Polar metabolites in human medulloblastoma cell lines

Medulloblastoma is an embryonal brain tumour of the cerebellum, mostly seen in children. Lines from a large cancer cell line encyclopedia were cultured in DMEM, EMEM or RPMI 1640 with fetal bovine serum. Cells were washed in cold saline and extracted in cold 80% methanol, and a targeted panel of polar metabolites was measured by HILIC positive-mode triple-quadrupole mass spectrometry.

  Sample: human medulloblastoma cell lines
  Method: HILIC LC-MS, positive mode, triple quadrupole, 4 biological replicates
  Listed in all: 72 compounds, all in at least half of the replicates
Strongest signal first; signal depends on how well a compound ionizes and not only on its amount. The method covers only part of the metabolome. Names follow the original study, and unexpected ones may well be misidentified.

  Proline
  Isoleucine
  CAR 2:0
  Leucine
  Phenylalanine
  Betaine
  Glutamine
  Choline
  Creatine
  Histidine
  Arginine
  Glutamic acid
  1-Methylnicotinamide
  Carnitine
  CAR 3:0
  Thiamine
  Putrescine
  Valine
  Lysine
  Gamma-butyrobetaine
  Creatinine
  Alanine
  Ornithine
  Taurine
  Aspartic acid
  Valerylcarnitine or Isovalerylcarnitine or 2-Methylbutyroylcarnitine
  Pyroglutamic acid
  Tryptophan
  Threonine
  Butyrylcarnitine or Isobutyrylcarnitine
  Asparagine
  Hydroxyproline
  Methionine
  Symmetric dimethylarginine or Asymmetric dimethylarginine
  Tyrosine
  Nicotinamide
  Glycerophosphocholine
  Allantoin
  Serine
  Dimethylglycine
  2'-Deoxycytidine
  N-Carbamoyl-beta-alanine
  GABA
  Carnosine
  CAR 3:0;DC
  beta-Alanine
  Citrulline
  Methionine sulfoxide
  NMMA
  CAR 16:0
  Kynurenic acid
  Glycine
  Xanthosine
  CAR 18:1
  2'-Deoxyadenosine
  CAR 6:0
  CAR 18:0
  CAR 14:0 — found in 3 of 4
  Homocysteine — found in 3 of 4
  Thymidine
  S-Adenosylhomocysteine
  Serotonin
  Sarcosine — found in 3 of 4
  Anthranilic acid
  5-Hydroxyindoleacetic acid
  Hexose — found in 3 of 4
  CAR 12:0 — found in 3 of 4
  Acetylglycine — found in 2 of 4
  Heptanoylcarnitine
  Anserine — found in 3 of 4
  Pipecolic acid
  CAR 20:4 — found in 3 of 4

Proline, isoleucine, acetylcarnitine (CAR 2:0) and leucine lead the list, and creatine also ranks in the top ten. The lines were grown in several different media. Signal intensity reflects ionization as well as amount, so weakly responding metabolites such as glycine appear far lower than their likely cellular levels.